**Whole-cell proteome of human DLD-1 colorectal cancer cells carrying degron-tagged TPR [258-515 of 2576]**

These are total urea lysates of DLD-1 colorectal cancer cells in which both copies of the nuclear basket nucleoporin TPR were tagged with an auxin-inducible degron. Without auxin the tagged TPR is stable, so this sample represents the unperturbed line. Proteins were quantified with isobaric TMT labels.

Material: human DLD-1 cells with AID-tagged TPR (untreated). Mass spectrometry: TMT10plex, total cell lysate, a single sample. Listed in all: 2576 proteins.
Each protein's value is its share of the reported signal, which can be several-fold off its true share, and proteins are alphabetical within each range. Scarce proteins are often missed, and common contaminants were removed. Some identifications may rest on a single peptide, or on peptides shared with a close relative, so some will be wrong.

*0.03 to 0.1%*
- ACAA2
- ACAT1
- ACIN1
- ACO2
- ACTR2
- ADAR
- AHSA1
- AIMP1
- ALDH18A1
- ALDH7A1
- ANP32A
- ANP32B
- APEX1
- API5
- ARCN1
- ARPC1B
- ARPC2
- ARPC3
- ASNS
- ATP6V1A
- BCLAF1
- BSG
- CAD
- CAPNS1
- CAPRIN1
- CAPZA1
- CBX3
- CBX5
- CCAR2
- CDC42
- CDH1
- CLTA
- CNBP
- CNDP2
- CNN2
- COPA
- COPB1
- COPB2
- CORO1B
- CORO1C
- CPOX
- CRYZ
- CSDE1
- CTNNA1
- CTNNB1
- CTNND1
- CTTN
- DARS1
- DAZAP1
- DDOST
- DDX1
- DDX39B
- DDX3X
- DDX46
- DEK
- DLD
- DLST
- DPYSL2
- DSG2
- EEA1
- EFTUD2
- EIF2A
- EIF2AK2
- EIF2S1
- EIF2S2
- EIF3B
- EIF3C
- EIF3I
- EIF4A3
- EIF4B
- EIF4G1
- EIF4G2
- EIF4H
- EIF5B
- EIF6
- EPB41L2
- EPCAM
- EPS8L2
- ESYT1
- ETFA
- ETFB
- FABP5
- FARSB
- FBL
- FKBP3
- FSCN1
- FUBP1
- FUS
- GDI2
- GFPT1
- GOT2
- GSN
- HADH
- HDGF
- HDLBP
- HMGB2
- HNRNPA0
- HNRNPF
- HNRNPH3
- HNRNPUL2
- HSD17B10
- HUWE1
- ILF2
- ILF3
- IMMT
- IPO7
- ITGB1
- ITGB4
- KHDRBS1
- KIF5B
- KPNA2
- KTN1
- LASP1
- LIMA1
- LMAN1
- LRRC59
- MACROH2A1
- MAPRE1
- MARS1
- MCM2
- MCM4
- MCM5
- MCM6
- MYL12B
- MYO1C
- MYO6
- NAP1L4
- NARS1
- NDUFS1
- NHERF1
- NOLC1
- NSF
- NSUN2
- NUP50
- NUP93
- PABPC1
- PCBP2
- PDLIM1
- PKP2
- PKP3
- PLS3
- PLXNB2
- PNPT1
- PPIF
- PRDX3
- PRMT1
- PRPF19
- PRPF8
- PSMA2
- PSMA3
- PSMA5
- PSMA7
- PSMB1
- PSMB6
- PSMC1
- PSMC2
- PSMC4
- PSMC5
- PSMD1
- PSMD2
- PSPC1
- PUF60
- QARS1
- RAB1A
- RAB7A
- RAD50
- RALY
- RANBP2
- RANGAP1
- RBM14
- RBM25
- RCC2
- RCN1
- RNH1
- ROCK2
- RPA1
- RPL14
- RPL15
- RPL17
- RPL18
- RPL18A
- RPL21
- RPL22
- RPL23
- RPL24
- RPL27
- RPL27A
- RPL28
- RPL29
- RPL31
- RPL9
- RPLP1
- RPN2
- RPS13
- RPS14
- RPS17
- RPS21
- RPS24
- RPS27A
- RPS28
- RSL1D1
- RTCB
- RUVBL1
- S100A10
- SARNP
- SEPTIN2
- SEPTIN7
- SEPTIN9
- SERPINH1
- SF1
- SF3A1
- SF3B1
- SF3B2
- SF3B3
- SKP1
- SLC12A2
- SMC1A
- SMC2
- SMC3
- SMC4
- SMCHD1
- SNRNP200
- SNRPF
- SNU13
- SOD1
- SRP9
- SRRM2
- SRRT
- SRSF6
- SRSF7
- SSBP1
- STAT1
- STRAP
- SUB1
- SYNCRIP
- TARDBP
- TCOF1
- THRAP3
- TJP1
- TJP2
- TMPO
- TNPO1
- TOP1
- TOP2A
- TPP2
- TRA2B
- TUBB4B
- TXNL1
- UBR4
- UPF1
- USO1
- USP14
- USP5
- USP7
- VAPA
- WARS1
- XRN2
- YWHAB